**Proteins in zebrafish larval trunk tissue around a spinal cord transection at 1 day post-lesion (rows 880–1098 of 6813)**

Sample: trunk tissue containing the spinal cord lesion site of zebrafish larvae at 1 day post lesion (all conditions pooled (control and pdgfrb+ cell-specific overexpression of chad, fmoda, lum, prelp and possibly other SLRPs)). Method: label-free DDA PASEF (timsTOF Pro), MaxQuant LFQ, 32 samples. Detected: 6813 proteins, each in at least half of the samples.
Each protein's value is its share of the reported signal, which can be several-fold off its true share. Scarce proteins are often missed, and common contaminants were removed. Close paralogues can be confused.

gene,protein,abundance (ppm),seen_in
psmc6,26S protease regulatory subunit S10B,190,32/32
mtch2,Mitochondrial carrier homolog 2,190,32/32
arpc3,Actin-related protein 2/3 complex subunit 3,190,32/32
gcn1l1,GCN1 activator of EIF2AK4,190,32/32
mcu,"Calcium uniporter protein, mitochondrial",190,32/32
sept2,Septin 2,190,32/32
hadhaa,Enoyl-CoA hydratase,190,32/32
obscnb,"Obscurin, cytoskeletal calmodulin and titin-interacting RhoGEF b",190,32/32
mapk3,Mitogen-activated protein kinase,190,32/32
npepl1,Aminopeptidase-like 1,190,32/32
srm,Spermidine synthase,190,32/32
slc25a24,Mitochondrial adenyl nucleotide antiporter SLC25A24,190,32/32
smyhc2,Slow myosin heavy chain 2,190,32/32
arpc2,Arp2/3 complex 34 kDa subunit,190,32/32
smyd1b,Histone methyltransferase SmyD1b,190,32/32
dusp12,Protein-tyrosine-phosphatase,190,32/32
ranbp1,RAN-binding protein 1,180,32/32
cyb5a,Cyb5a protein,180,32/32
ppifb,Peptidyl-prolyl cis-trans isomerase,180,32/32
psma3,Proteasome subunit alpha type,180,32/32
nr3c1,Glucocorticoid receptor,180,32/32
polr2h,"DNA-directed RNA polymerases I, II, and III subunit RPABC3",180,32/32
myl6,"Myosin, light chain 6, alkali, smooth muscle and non-muscle",180,32/32
naa35,"N-alpha-acetyltransferase 35, NatC auxiliary subunit",180,32/32
ndufa4l,"NADH dehydrogenase (Ubiquinone) 1 alpha subcomplex 4, like",180,32/32
lgals3l,Galectin,180,32/32
agr2,Anterior gradient protein 2 homolog,180,32/32
copg2,Coatomer subunit gamma-2,180,32/32
hnrnpub,Heterogeneous nuclear ribonucleoprotein Ub,180,32/32
dbi,"Diazepam-binding inhibitor (GABA receptor modulator, acyl-CoA binding protein)",180,32/32
zgc:153405,,180,16/32
fth1a,Ferritin,180,32/32
capn12,Calpain 12,180,32/32
kif7,Kinesin-like protein kif7,180,31/32
nmt1a,Glycylpeptide N-tetradecanoyltransferase,180,32/32
emc2,ER membrane protein complex subunit 2,180,32/32
sar1b,SAR1a gene homolog 2 (S. cerevisiae),180,32/32
aclya,ATP-citrate synthase,180,32/32
sptb,Spectrin beta chain,180,32/32
ift122,Intraflagellar transport protein 122 homolog,180,16/32
lamb2,"Laminin, beta 2 (laminin S)",180,32/32
arpc1b,Actin-related protein 2/3 complex subunit,180,32/32
pgam1b,Phosphoglycerate mutase,180,32/32
psma4,Proteasome subunit alpha type,180,32/32
pdha1a,Pyruvate dehydrogenase E1 component subunit alpha,180,32/32
chrnb1,"Cholinergic receptor, nicotinic, beta 1 (muscle)",180,32/32
npm2b,"Nucleophosmin/nucleoplasmin, 2b",180,32/32
mat1a,S-adenosylmethionine synthase,180,32/32
nudt21,Cleavage and polyadenylation specificity factor subunit 5,180,32/32
trpm4a,"Transient receptor potential cation channel, subfamily M, member 4a",180,32/32
tia1l,"Cytotoxic granule-associated RNA-binding protein 1,-like",180,32/32
lta4h,Leukotriene A(4) hydrolase,180,32/32
acsl1b,Acyl-CoA synthetase long chain family member 1b,170,32/32
ube2d1a,Ubiquitin-conjugating enzyme E2D 1a,170,32/32
si:dkey-167i21.2,Thymosin beta,170,32/32
larsa,Leucyl-tRNA synthetase,170,32/32
mtx2,Metaxin 2,170,32/32
h2afy2,Core histone macro-H2A,170,32/32
tgm1l1,Transglutaminase 1-like 1,170,32/32
atp1a1a.3,Sodium/potassium-transporting ATPase subunit alpha,170,32/32
A0A0R4IFL5,26S proteasome non-ATPase regulatory subunit 2,170,32/32
ssuh2,Protein SSUH2 homolog,170,32/32
eif3d,Eukaryotic translation initiation factor 3 subunit D,170,32/32
hnrpdl,Heterogeneous nuclear ribonucleoprotein D-like,170,32/32
anxa4,Annexin,170,32/32
zgc:123103,Zgc:123103,170,32/32
gnpda2,Glucosamine-6-phosphate isomerase,170,32/32
hnrnph1l,"Heterogeneous nuclear ribonucleoprotein H1,-like",170,32/32
tuba8l3,Tubulin alpha chain,170,32/32
ppp1cab,Serine/threonine-protein phosphatase,170,32/32
gstr1,Glutathione S-transferase rho,170,32/32
sqrdl,Sulfide quinone oxidoreductase,170,32/32
thop1,Thimet oligopeptidase 1,170,32/32
aldh18a1,Delta-1-pyrroline-5-carboxylate synthase,170,32/32
dnm1l,Dynamin-1-like protein,170,32/32
arhgdig,Rho GDP dissociation inhibitor (GDI) gamma,170,32/32
ipo4,Importin 4,170,32/32
washc5,WASH complex subunit 5,170,32/32
aldocb,Fructose-bisphosphate aldolase C-B,170,32/32
ctsk,Cathepsin K,170,32/32
ddx39aa,RNA helicase,170,32/32
abcf1,"ATP-binding cassette, sub-family F (GCN20), member 1",170,32/32
stip1,Stress-induced phosphoprotein 1,170,32/32
gstal,Glutathione transferase,170,32/32
nlrx1,NLR family member X1,170,32/32
oxct1a,Succinyl-CoA:3-ketoacid-coenzyme A transferase,170,32/32
ckmt1,Creatine kinase,170,32/32
uggt1,UDP-glucose glycoprotein glucosyltransferase 1,170,32/32
atp6v0d1,V-type proton ATPase subunit d 1,170,32/32
emc3,ER membrane protein complex subunit 3,170,32/32
nhp2l1b,Ribonucloprotein,170,32/32
si:ch211-288g17.3,Chromosomal protein D1,170,32/32
nup205,Nucleoporin 205,170,32/32
nccrp1,F-box only protein 50,170,32/32
iqgap1,IQ motif-containing GTPase-activating protein 1,170,32/32
zgc:110339,,170,32/32
acadsb,Acyl-CoA dehydrogenase short/branched chain,170,32/32
glud1a,Glutamate dehydrogenase (NAD(P)(+)),170,32/32
lasp1,LIM and SH3 domain protein 1,170,32/32
cnn2,Calponin,170,32/32
nob1,RNA-binding protein NOB1,170,32/32
psmc5,"Proteasome (Prosome, macropain) 26S subunit, ATPase, 5",170,32/32
u2af2b,U2 snRNP auxiliary factor large subunit,170,32/32
si:ch211-243g18.2,Si:ch211-243g18.2,160,32/32
npc2,NPC intracellular cholesterol transporter 2,160,32/32
sult2st1,Sulfotransferase,160,32/32
sptbn1,Spectrin beta chain,160,32/32
csnk2a1,Casein kinase 2 alpha 1,160,32/32
pdlim1,PDZ and LIM domain 1 (elfin),160,32/32
bin1b,Bridging integrator 1b,160,32/32
atp1b1b,Sodium/potassium-transporting ATPase subunit beta,160,32/32
cacna2d1a,"Calcium channel, voltage-dependent, alpha 2/delta subunit 1a",160,32/32
mpeg1.1,Macrophage-expressed gene 1 protein,160,32/32
sept7a,Septin,160,32/32
pabpc4,Polyadenylate-binding protein,160,32/32
eif3i,Eukaryotic translation initiation factor 3 subunit I,160,32/32
glrx3,Glutaredoxin 3,160,32/32
tpra,Nucleoprotein TPR,160,32/32
phb2b,Prohibitin,160,32/32
zgc:92380,Zgc:92380,160,32/32
si:dkey-238c7.16,Novel protein,160,32/32
si:ch211-175g6.7,RNA helicase,160,32/32
capn2b,"Calpain 2, (m/II) large subunit b",160,32/32
eif3ea,Eukaryotic translation initiation factor 3 subunit E-A,160,32/32
pkd1l2a,Polycystic kidney disease 1-like 2a,160,24/32
dkc1,H/ACA ribonucleoprotein complex subunit DKC1,160,32/32
eci1,Enoyl-CoA delta isomerase 1,160,32/32
timeless,Timeless circadian clock,160,32/32
hnrnpm,Heterogeneous nuclear ribonucleoprotein M,160,32/32
ttc38,Tetratricopeptide repeat protein 38,160,32/32
zgc:77086,Protein disulfide-isomerase,160,32/32
scinla,Actin-depolymerizing factor,160,32/32
cyc1,Cytochrome c-1,160,32/32
eif4bb,Eukaryotic translation initiation factor 4Bb,160,32/32
ndufa6,NADH dehydrogenase [ubiquinone] 1 alpha subcomplex subunit 6,160,32/32
prdx1,Peroxiredoxin-1,160,32/32
camk2b1,Calcium/calmodulin-dependent protein kinase,160,32/32
alyref,Aly/REF export factor,160,32/32
si:ch211-105c13.3,Si:ch211-105c13.3,160,32/32
mrpl15,Large ribosomal subunit protein uL15m,160,32/32
ehd1a,EH-domain-containing 1a,160,32/32
aifm4,Apoptosis-inducing factor mitochondria-associated 4,160,32/32
cyb5r3,NADH-cytochrome b5 reductase,160,32/32
nif3l1,NIF3-like protein 1,160,32/32
adh8b,Alcohol dehydrogenase 8b,160,32/32
dpy30,Dpy-30 histone methyltransferase complex regulatory subunit,160,32/32
aimp2,Aminoacyl tRNA synthase complex-interacting multifunctional protein 2,160,32/32
gch2,GTP cyclohydrolase 1,150,32/32
clu,Clusterin,150,32/32
itih2,Inter-alpha-trypsin inhibitor heavy chain 2,150,32/32
ufm1,Ubiquitin-fold modifier 1,150,32/32
bzw1a,eIF5-mimic protein 2-A,150,32/32
pkp3a,Plakophilin 3a,150,32/32
mlec,Malectin,150,32/32
rpl22l1,Ribosomal protein L22-like 1,150,32/32
im:7150988,Golgi-associated plant pathogenesis-related protein 1,150,32/32
ap2b1,AP complex subunit beta,150,32/32
timm9,Mitochondrial import inner membrane translocase subunit Tim9,150,32/32
gale,UDP-glucose 4-epimerase,150,32/32
nsfl1c,NSFL1 cofactor p47,150,32/32
acsf2,"Medium-chain acyl-CoA ligase ACSF2, mitochondrial",150,32/32
rcor1,REST corepressor 1,150,32/32
psmd11a,26S proteasome non-ATPase regulatory subunit 11A,150,32/32
pdcd6ip,Programmed cell death 6-interacting protein,150,32/32
tceb1b,Elongin-C,150,32/32
stxbp1a,Syntaxin-binding protein 1a,150,32/32
ezrb,Ezrin,150,32/32
si:ch73-194h10.2,,150,24/32
vclb,Metavinculin,150,32/32
hint1,Histidine triad nucleotide-binding protein 1,150,32/32
serbp1b,SERPINE1 mRNA-binding protein 1b,150,32/32
uacab,Uveal autoantigen with coiled-coil domains and ankyrin repeats b,150,32/32
zgc:92066,Ferritin,150,32/32
fxr2,"Fragile X mental retardation, autosomal homolog 2",150,32/32
chdh,Choline dehydrogenase,150,32/32
col9a3,"Collagen, type IX, alpha 3",150,32/32
ctbp1,C-terminal-binding protein 1,150,32/32
map3k4,Mitogen-activated protein kinase kinase kinase 4,150,32/32
ipo7,Importin 7,150,32/32
cacnb1,Calcium channel voltage-dependent subunit beta 1,150,32/32
gpx4b,Glutathione peroxidase,150,32/32
agla,4-alpha-glucanotransferase,150,32/32
fanci,FA complementation group I,150,24/32
yars1,"Tyrosine--tRNA ligase, cytoplasmic",150,32/32
eif4g1a,"Eukaryotic translation initiation factor 4 gamma, 1a",150,32/32
tecrb,"Trans-2,3-enoyl-CoA reductase b",150,32/32
hsd17b12b,Very-long-chain 3-oxoacyl-CoA reductase-B,150,32/32
eif3k,Eukaryotic translation initiation factor 3 subunit K,150,32/32
alad,Delta-aminolevulinic acid dehydratase,150,32/32
nars,Asparagine--tRNA ligase,150,32/32
mrpl4,Large ribosomal subunit protein uL4m,150,32/32
prpf8,Pre-mRNA-processing factor 8,150,32/32
ube2l3b,Ubiquitin-conjugating enzyme E2L 3b,150,32/32
myo1c,"Myosin Ic, paralog b",150,32/32
ubr4,Ubiquitin protein ligase E3 component n-recognin 4,150,32/32
dag1,Alpha-dystroglycan,150,32/32
lias,"Lipoyl synthase, mitochondrial",150,24/32
skiv2l2,Mtr4 exosome RNA helicase,150,32/32
dync1h1,"Dynein, cytoplasmic 1, heavy chain 1",150,32/32
vapal,"VAMP (vesicle-associated membrane protein)-associated protein A,-like",150,32/32
vtg6,Phosvitin,150,32/32
A0A2R8Q3D1,Uncharacterized protein,150,32/32
zgc:86896,Actin-related protein 2/3 complex subunit,150,32/32
rbbp7,Histone-binding protein RBBP7,150,24/32
calr,Calreticulin,150,32/32
larsb,Leucyl-tRNA synthetase,150,32/32
bsg,Basigin,150,32/32
dynlrb1,Dynein light chain roadblock,150,32/32
tgm2a,"Transglutaminase 2, C polypeptide A",150,32/32
serpinb1l3,"Serpin peptidase inhibitor, clade B (ovalbumin), member 1,-like 3",150,32/32
tmed2,Transmembrane emp24 domain trafficking protein 2,150,32/32
abce1,"ATP-binding cassette, sub-family E (OABP), member 1",150,32/32
plg,Plasminogen,150,32/32
rnpep,Arginyl aminopeptidase (Aminopeptidase B),150,32/32
pfdn5,Pfdn5 protein,150,32/32
tmod2,Tropomodulin 2,150,32/32
esyt2a,Extended synaptotagmin-like protein 2a,140,32/32
ctsa,Carboxypeptidase,140,32/32
gstm3,Glutathione transferase,140,32/32